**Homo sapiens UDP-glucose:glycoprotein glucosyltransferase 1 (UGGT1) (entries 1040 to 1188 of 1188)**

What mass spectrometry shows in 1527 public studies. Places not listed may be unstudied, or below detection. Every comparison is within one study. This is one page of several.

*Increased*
• venetoclax-azacitidine resistant subline vs parental, in human HL-60 acute myeloid leukemia cells: 1.5x (n=4)
• RSL3 vs vehicle (DMSO), in human HT-1080 fibrosarcoma cells: 1.3x (n=3)
• differentiation time point 10 vs time point 1, in human iPSC-derived NGN2-induced glutamatergic neurons: 2.2x (n=2)
• day 6 vs day 0 of neuronal differentiation, in H9 human embryonic stem cells differentiating into induced neurons by NGN2 induction: 1.5x (n=2)
• day 8 vs day 0 of neuronal differentiation, in H9 human embryonic stem cells differentiating into induced neurons by NGN2 induction: 1.7x (n=2)
• day 10 vs day 0 of neuronal differentiation, in H9 human embryonic stem cells differentiating into induced neurons by NGN2 induction: 1.8x (n=2)
• day 12 vs day 0 of neuronal differentiation, in H9 human embryonic stem cells differentiating into induced neurons by NGN2 induction: 1.7x (n=2)
• 9 days of differentiation vs undifferentiated iPSCs, in human iPSC-derived NGN2-induced glial-free excitatory neurons (igNeurons) differentiated from iPSCs: 3x (n=3)
• day 40 neurons vs undifferentiated iPSCs, in human iPSC-derived NGN2-induced glial-free excitatory neurons (igNeurons) differentiated from iPSCs: 2.2x (n=3)
• ATG12 knockout vs wild type, in human H9 embryonic stem cell-derived induced neurons at day 20 of differentiation: 1.5x (n=4)
• day 7 of neuronal induction vs undifferentiated iPSCs, in human iPSC-derived cells carrying doxycycline-inducible NGN2, cultured feeder-free: 1.6x (n=3)
• aneurysm tissue without thrombus vs control aorta, in infrarenal abdominal aorta tissue from human adults: 2.4x (n=5)
• day 3 of neuronal differentiation vs undifferentiated iPSCs, in human KOLF2.1J iPSCs differentiated into neurons in culture: 1.6x (n=5)
• day 7 of neuronal differentiation vs undifferentiated iPSCs, in human KOLF2.1J iPSCs differentiated into neurons in culture: 2x (n=5)
• day 10 of neuronal differentiation vs undifferentiated iPSCs, in human KOLF2.1J iPSCs differentiated into neurons in culture: 1.8x (n=5)
• day 14 of neuronal differentiation vs undifferentiated iPSCs, in human KOLF2.1J iPSCs differentiated into neurons in culture: 1.6x (n=5); this study has 2 more such comparisons
• day 5 vs day 0 of doxycycline-induced NGN3 differentiation, in human NGN3-inducible iPSC-derived neurons (NGN3m line) differentiated in culture: 1.8x (n=3)
• day 11 of differentiation vs day 0 iPSCs, in human Ff-I01 iPSCs differentiated into hepatocyte-like cells in 2D culture: 1.5x (n=3)
• day 13 of differentiation vs day 0 iPSCs, in human Ff-I01 iPSCs differentiated into hepatocyte-like cells in 2D culture: 1.9x (n=3)
• day 17 of differentiation vs day 0 iPSCs, in human Ff-I01 iPSCs differentiated into hepatocyte-like cells in 2D culture: 2.4x (n=2)
• day 21 of differentiation vs day 0 iPSCs, in human Ff-I01 iPSCs differentiated into hepatocyte-like cells in 2D culture: 2x (n=3)
• compound T (48 h) vs DMSO, in human LNCaP cells: 1.7x (n=3)
• day 15 of differentiation vs day 0, wild type, in human LUHMES cells differentiated towards neurons in culture: 2.7x (n=3)
• fibrotic uninvolved airways vs non-fibrotic control airways, in airway cells laser-microdissected from human lung tissue sections: 1.6x (n=6)
• fibrotic honeycomb airways vs non-fibrotic control airways, in airway cells laser-microdissected from human lung tissue sections: 1.9x (n=6)
• TGF-β1 (10 days) vs untreated, in human MCF10A cells: 1.4x (n=2)
• co-culture with neural progenitor cells vs spheroids alone, in human MCF-7 breast cancer cells FACS-sorted from 3D spheroids: 1.3x (n=4)
• palbociclib (7 days) vs DMSO, in serum-containing medium, in human MDA-MB-231 breast cancer cells: 1.8x (n=2)
• palbociclib (7 days) vs DMSO, serum-free medium for the last 24 h, in human MDA-MB-231 breast cancer cells: 1.8x (n=3)
• E14 (1 µM, 18 h) vs DMSO, in human MM.1S multiple myeloma cells: 1.6x (n=4)
• day 21 neural stem cells vs day 0 iPSCs, in 3D neural stem cell spheroids derived from human SBAD2 iPSCs by neural induction vs human SBAD2 induced pluripotent stem cells: 1.5x (n=5)
• day 59 duct-like organoids vs day 13 pancreatic progenitors, in pancreatic cells differentiated in vitro from human embryonic stem cell line HUES8: 1.4x (n=3)
• PC3 prostate cancer cells vs benign RWPE-1 cells, both in MEM, in human PC3 prostate cancer cells vs human RWPE-1 benign prostate epithelial cells: 1.5x (n=3)
• compound T (48 h) vs DMSO, in human PC3 cells: 1.7x (n=3)
• cisplatin-induced drug-resistant cells vs parental, in single human PC3 prostate cancer cells: 2x (n=72)
• blood frozen at -80 °C for 21 days vs fresh, ghosts, in hemoglobin-depleted erythrocyte ghosts from human donor blood: 2.3x (n=3)
• retinoic acid in 10% FBS for 6 days vs undifferentiated, in human SH-SY5Y neuroblastoma cells: 1.8x (n=3)
• retinoic acid then retinoic acid plus TPA in 10% FBS for 6 days vs undifferentiated, in human SH-SY5Y neuroblastoma cells: 1.7x (n=3)
• retinoic acid in 3% FBS for 6 days vs undifferentiated, in human SH-SY5Y neuroblastoma cells: 1.6x (n=3)
• retinoic acid then retinoic acid plus TPA in 3% FBS for 6 days vs undifferentiated, in human SH-SY5Y neuroblastoma cells: 1.7x (n=3)
• differentiation for 10 days vs undifferentiated, wild type, in human SH-SY5Y neuroblastoma cells: 1.9x (n=3)
• 10-fold excess cysteine vs complete medium (24 h), in human SKBR3 cells: 1.6x (n=3)
• 2 days after wounding vs 1 day after wounding, in full-thickness skin biopsies from leg wounds of healthy older adults: 1.5x (n=14)
• 7 days after wounding vs 1 day after wounding, in full-thickness skin biopsies from leg wounds of healthy older adults: 1.5x (n=14)
• FB23-2 (8 µM, 24 h) vs DMSO, in patient-derived SU-DIPGXIII diffuse midline glioma cells: 1.9x (n=3)
• MVA infection (12 h) vs mock-infected (12 h), in PMA-differentiated human THP-1 macrophages: 1.4x (n=2)
• MVA infection with cytosine arabinoside (12 h) vs mock-infected (12 h), in PMA-differentiated human THP-1 macrophages: 1.4x (n=2)

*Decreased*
• EBV infection (2 days) vs uninfected, in primary B cells isolated from human peripheral blood and cultured: 1.4x (n=3)
• EBV infection (4 days) vs uninfected, in primary B cells isolated from human peripheral blood and cultured: 1.9x (n=3)
• EBV infection (7 days) vs uninfected, in primary B cells isolated from human peripheral blood and cultured: 1.7x (n=3)
• EBV infection (14 days) vs uninfected, in primary B cells isolated from human peripheral blood and cultured: 1.3x (n=3)
• BT-549 triple-negative breast cancer cells vs non-tumorigenic MCF-10A cells, in human BT-549 breast cancer cells vs human MCF-10A breast epithelial cells: 2.3x (n=9)
• ancestral SARS-CoV-2 (7 days) vs UV-inactivated ancestral virus, in human Calu-3 lung adenocarcinoma cells: 1.3x (n=3)
• alpha variant SARS-CoV-2 (7 days) vs not infected, in human Calu-3 lung adenocarcinoma cells: 1.4x (n=3)
• neoplastic parenchyma vs histologically healthy acinar parenchyma, in microdissected parenchymal regions of pancreas from pancreatic ductal adenocarcinoma patients: 1.5x (n=9)
• HNF4A DNA-binding domain deletion vs wild type, at day 16, in immature hepatocytes (day 16 of differentiation) derived from human embryonic stem cells: 1.6x (n=4)
• iPSC 201B7 vs parental dermal fibroblasts, in human induced pluripotent stem cells 201B7 vs human dermal fibroblasts HDF1388 in culture: 1.6x (n=3)
• day 60 vs day 5 of maturation, wild type, in human iPSC-derived cardiomyocytes: 1.5x (n=3)
• chronic BRAF-inhibitor resistant vs parental, both DMSO-treated, in human K029A melanoma cells: 1.9x (n=3)
• CL1-5 cell line vs CL1-0 cell line, in membrane proteins from human lung adenocarcinoma cell lines: 4.4x (n=3)
• MDA-MB-231 triple-negative breast cancer cells vs non-tumorigenic MCF-10A cells, in human MDA-MB-231 breast cancer cells vs human MCF-10A breast epithelial cells: 3.9x (n=9)
• CPYPP (10 µM, 24 h) vs untreated, in human MDA-MB-435 cells: 1.7x (n=2)
• formalin-fixed paraffin-embedded vs fresh frozen preservation, in WHO grade I meningioma tumour tissue from patients: 1.7x (n=8)
• LPS (100 ng/ml, 4 h) vs unstimulated, in CD14+ monocytes purified from human peripheral blood and cultured 4 h in RPMI with 5% FCS: 1.5x (n=5)
• pancreatoblastoma vs normal, in formalin-fixed paraffin-embedded pancreas tissue from people: 2x (n=9)
• pancreatic ductal adenocarcinoma vs normal, in formalin-fixed paraffin-embedded pancreas tissue from people: 1.9x (n=9)
• 10 µM TBBPA vs DMSO (8 days), in in vitro differentiated human SGBS adipocytes: 1.6x (n=4)
• periprosthetic joint infection vs non-infectious arthroplasty failure, in sonicate fluid from arthroplasty components removed at revision surgery from people: 1.5x (n=24)
• H2O2 (60 min) vs untreated, in chromatin fraction of human U2OS cells: 1.7x (n=4)

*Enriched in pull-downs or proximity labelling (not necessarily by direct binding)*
• FLAG-SPSB1 pull-down vs empty vector pull-down, in anti-FLAG pull-downs from human 293FT cells: 120x (n=4)
• FLAG-RSK3 pull-down vs empty FLAG vector pull-down, in anti-FLAG pull-downs from human 293GP cells: quantified only in FLAG-RSK3 (n=3)
• HA-calnexin pull-down vs HA tag alone, mock-infected, in anti-HA pull-downs from human A549 cells constitutively expressing HA-tagged proteins: 94x (n=4)
• HA-SARS-CoV ORF8 pull-down vs control pull-down, in anti-HA pull-downs from human A549 cells expressing HA-tagged viral proteins: 7.5x (n=4)
• calnexin-HA pull-down vs untagged-cell pull-down, mock-infected, in anti-HA pull-downs of ER-enriched post-mitochondrial fractions from human A549 cells: 14x (n=6)
• RP11-433J24.5 microprotein pull-down vs FLAG control, in anti-FLAG pull-downs from human cells expressing FLAG-tagged constructs: 16x (n=3)
• IL-12alpha co-IP vs empty vector, both UV-irradiated, in co-immunoprecipitates from transfected human cells: 41x (n=3)
• IL-23alpha co-IP vs empty vector, both UV-irradiated, in co-immunoprecipitates from transfected human cells: 12x (n=3)
• TurboID-KCNK3 pull-down vs YFP or empty-vector control, in streptavidin pull-downs of biotinylated proteins from human cells expressing TurboID constructs: 6.7x (n=4)
• APEX-KCNK3 pull-down vs YFP or empty-vector control, in streptavidin pull-downs of biotinylated proteins from human cells expressing APEX constructs: 2.9x (n=3)
• PRSS35-BirA-HA induced with doxycycline vs uninduced vehicle control, in streptavidin pull-downs from human primary fibroblasts expressing PRSS35-BirA-HA: 51x (n=3)
• wild-type iRhom2-3xHA pull-down vs GFP control, in anti-HA immunoprecipitates from human HEK293 cells stably expressing GFP or HA-tagged mouse iRhom2: quantified only in wild-type iRhom2 (n=3)
• wild-type GCase pull-down vs empty vector control, in anti-FLAG pull-downs from human Flp-In T-REx HEK293 cells inducibly expressing V5-FLAG-tagged GCase or empty vector: 6.5x (n=2)
• E326K GCase pull-down vs empty vector control, in anti-FLAG pull-downs from human Flp-In T-REx HEK293 cells inducibly expressing V5-FLAG-tagged GCase or empty vector: 8x (n=2)
• L444P GCase pull-down vs empty vector control, in anti-FLAG pull-downs from human Flp-In T-REx HEK293 cells inducibly expressing V5-FLAG-tagged GCase or empty vector: 7.2x (n=2)
• SLC12A6 pull-down vs GFP-SH control pull-down, in Strep-Tactin pull-downs from human HEK293 cells with doxycycline-induced tagged protein expression: 7.7x (n=2)
• SLC6A8 wild-type pull-down vs GFP alone, in Strep-Tactin pull-downs from human HEK293 Jump-In cells expressing Strep-HA tagged bait: 8.6x (n=2)
• Halo-SAP25 1-200 pull-down vs Halo alone, in Halo-tag affinity purifications from transiently transfected human 293T cells: quantified only in SAP25 1-200 (n=2)
• Halo-SAP25 LL149-150AA pull-down vs Halo alone, in Halo-tag affinity purifications from transiently transfected human 293T cells: quantified only in SAP25 LL149-150AA (n=3)
• NLRP1-FLAG pull-down vs GFP-FLAG pull-down, in anti-FLAG pull-downs from human HEK293T cells expressing NLRP1-FLAG vs anti-FLAG pull-downs from human HEK293T cells expressing GFP-FLAG: 2.5x
• HA-NS1 (F103/M106, G184) pull-down vs untransfected control, in anti-HA pull-downs from human HEK293T cells: 4x (n=4)
• lysosomal APEX2 (LAMP1) vs cytosolic APEX2 (NES), in streptavidin pull-downs of APEX2-biotinylated proteins from human HEK293T cells: 2.7x (n=3)
• GPER1-APEX2 proximity labelling vs APEX2-NES control, in streptavidin pull-downs of biotinylated proteins from human HEK293T cells transiently expressing APEX2 fusion proteins: 38x (n=3)
• GPER1-APEX2 with estradiol vs APEX2-NES control, in streptavidin pull-downs of biotinylated proteins from human HEK293T cells transiently expressing APEX2 fusion proteins: 37x (n=3)
• PLD3-FLAG pull-down vs untagged PLD3 control, in anti-FLAG pull-downs from human HEK293T cells co-expressing PLD3 and FICD: 13x (n=3)
• EMC1-myc (Bpa variants) pull-down vs empty vector control, in anti-myc pull-downs from human HEK293T cells: 2.9x (n=4)
• ER-tag anti-HA IP vs control-tag IP, in human HEK293T cells expressing EMC3-mScarlet epitope-tag constructs: 120x (n=3)
• IRE1α-TurboID vs V5-TurboID control, both with DMSO, in streptavidin pull-downs of biotinylated proteins from human HMC-1.2 mast cell leukemia cells expressing IRE1α-TurboID vs streptavidin pull-downs of biotinylated proteins from human HMC-1.2 mast cell leukemia cells expressing V5-TurboID: quantified only in IRE1a DMSO (n=3)
• IRE1α-TurboID vs V5-TurboID control, both with tunicamycin, in streptavidin pull-downs of biotinylated proteins from human HMC-1.2 mast cell leukemia cells expressing IRE1α-TurboID vs streptavidin pull-downs of biotinylated proteins from human HMC-1.2 mast cell leukemia cells expressing V5-TurboID: quantified only in IRE1a TM (n=3)
• GFP-PRICKLE1 pull-down vs GFP alone, in anti-GFP pull-downs from human MDA-MB-231 breast cancer cells stably expressing GFP or GFP-PRICKLE1: quantified only in GFP-PRICKLE1 (n=2)
• LOX-BioID pull-down vs control pull-down, in streptavidin pull-downs from human MDA-MB-468 cells: quantified only in LOX BioID (n=3)
• IFNAR1-TurboID vs Lyn11-GFP-TurboID, no IFN-α2, in streptavidin pull-downs of biotinylated proteins from human MRC-5/hTERT lung fibroblasts expressing TurboID fusions: quantified only in IFNAR1 0 min (n=2)
• IFNAR1-TurboID vs Lyn11-GFP-TurboID, both with IFN-α2 for 20 min, in streptavidin pull-downs of biotinylated proteins from human MRC-5/hTERT lung fibroblasts expressing TurboID fusions: quantified only in IFNAR1 20 min (n=3)
• IFNAR1-TurboID vs Lyn11-GFP-TurboID, both with IFN-α2 for 60 min, in streptavidin pull-downs of biotinylated proteins from human MRC-5/hTERT lung fibroblasts expressing TurboID fusions: quantified only in IFNAR1 60 min (n=3)
• HILPDA-TurboID pull-down vs NES-TurboID pull-down, in streptavidin pull-downs from human RCC4 clear cell renal carcinoma cells expressing TurboID fusions: 40x (n=2)
• probe PP-2 vs parent compound without probe, in biotin-neutravidin enrichments of photo-crosslinked, clicked proteins from human SJSA-1 osteosarcoma cells: quantified only in probe (n=4)
• NS2A BioID vs negative control, in BioID proximity-labelled proteins from human T-REx HEK293 cells: 12x (n=3)
• NS2B BioID vs negative control, in BioID proximity-labelled proteins from human T-REx HEK293 cells: 29x (n=4)
• NS4A BioID vs negative control, in BioID proximity-labelled proteins from human T-REx HEK293 cells: 17x (n=4)
• NS4B BioID vs negative control, in BioID proximity-labelled proteins from human T-REx HEK293 cells: 19x (n=4)

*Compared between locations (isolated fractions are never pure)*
• embryonal carcinoma cells vs foreskin fibroblasts, in Homo sapiens: 2.2x lower (n=3)
• density fraction 4 (endo-lysosomal-enriched EVs) vs fraction 1 (plasma membrane-enriched EVs), in extracellular vesicles isolated by density gradient from postmortem brain tissue of individuals with Alzheimer's disease: 1.5x higher (n=8)
• density fraction 7 (mitochondria-enriched EVs) vs fraction 4 (endo-lysosomal-enriched EVs), in extracellular vesicles isolated by density gradient from postmortem brain tissue of individuals with Alzheimer's disease: 2x higher (n=8)
• cancer-associated fibroblasts vs cancer cell lines, in Homo sapiens: 1.7x higher (n=3)
• P3 subpopulation vs unfractionated bulk sEVs, in Homo sapiens cardiac progenitor cells extracellular vesicles: 2.4x higher (n=4)
• P3 vs P2 subpopulation, in small extracellular vesicles from human cardiac progenitor cell cultures, SEC-separated: 2x higher (n=4)
• membrane/organelle fraction vs cytosol, resting cells, in Homo sapiens CD4+ T cells: 2.4x higher (n=3)
• isolated cerebral vessels vs bulk cortical tissue, in cortical brain tissue of healthy adult humans: 2.9x higher (n=4)
• nucleus vs cytoplasm in mock-infected cells, in Homo sapiens cultured cells: 13x lower (n=4)
• exomeres vs extracellular vesicle pellet, 2D culture, in conditioned medium of human DiFi colorectal cancer cells: quantified only in Exomere 2D (n=3)
• supermeres vs extracellular vesicle pellet, 2D culture, in conditioned medium of human DiFi colorectal cancer cells: quantified only in Supermere 2D (n=3)
• exomeres vs extracellular vesicle pellet, 3D culture, in conditioned medium of human DiFi colorectal cancer cells: 4.5x higher (n=3)
• supermeres vs extracellular vesicle pellet, 3D culture, in conditioned medium of human DiFi colorectal cancer cells: 2.2x higher (n=3)
• embryonic stem cells vs foreskin fibroblasts, in Homo sapiens: 1.8x lower (n=3)
• fibroblasts vs embryonic stem cells, in Homo sapiens: 1.9x higher (n=3)
• fibroblasts vs iPSCs, in Homo sapiens: 2.4x higher (n=3)
• foreskin fibroblasts vs H9 embryonic stem cells, in Homo sapiens: 1.4x higher (n=3)
• foreskin fibroblasts vs HS980 embryonic stem cells, in Homo sapiens: 1.7x higher (n=3)
• nuclear vs cytoplasmic fraction, mock-infected, in Homo sapiens foreskin fibroblasts: 2.4x lower (n=3)
• plasma membrane vs crude membrane in HBMEC/ciB cells, in Homo sapiens HBMEC/ciB cells: 1.5x lower (n=3)
• plasma membrane vs crude membrane in hCMEC/D3 cells, in Homo sapiens hCMEC/D3 cells: 1.6x lower (n=3)
• nuclear fraction vs cytoplasmic fraction, in Homo sapiens HEK293F cells: 2.9x lower (n=4)
• microsomes vs cell lysate, in human HEK293T cells expressing cleavable epitope-tagged REEP5: 3.1x higher (n=3)
• microsomes vs cell lysate, in human HEK293T cells expressing cleavable epitope-tagged SEC61b: 1.8x higher (n=3)
• hepatic stellate cells vs hepatocytes, in Homo sapiens: 2.1x lower (n=3)
• HepG2 cells vs PH5CH hepatocytes, in Homo sapiens: 3.1x higher (n=3)
• HLE cells vs PH5CH hepatocytes, in Homo sapiens: 1.9x lower (n=3)
• Huh-7 Lunet hepatoma cells vs HEK293 cells, in Homo sapiens: 2.4x higher (n=4)
• hiPS cells vs HEK293 cells, both carrying inducible KRAB-dCas9, in Homo sapiens: 1.9x higher (n=3)
• liver sinusoidal endothelial cells vs hepatocytes, in Homo sapiens: 3.6x lower (n=3)
• MCF-7 vs HEK293 cells, in Homo sapiens: 1.6x higher (n=3)
• MoVes vs small EVs, in extracellular vesicles from human MDA-MB-231 breast cancer cells: 10x higher (n=3)
• monocytes vs CD8+ T cells, in Homo sapiens: 2x higher (n=4)
• nucleus vs whole cell input, in human neural stem cells: 1.8x lower (n=4)
• nucleus vs cytosol, in human neural stem cells: 1.8x lower (n=4)
• islets vs exocrine tissue, non-pregnant, in Homo sapiens: 1.8x lower (n=6)
• stroma vs tumor epithelium, in Homo sapiens: 2.6x lower (n=15)
• RKO cells vs iPSCs, in Homo sapiens: 1.6x lower (n=3)
• extracellular vesicles vs whole cell lysate, in Homo sapiens trophectoderm stem cells: 1.8x lower (n=6)

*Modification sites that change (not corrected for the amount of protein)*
• K217 acetylation (Q9NYU2): HDAC3 knockout with catalytically inactive HDAC3 vs wild type, in human HAP1 cells: 1.9x higher (n=3)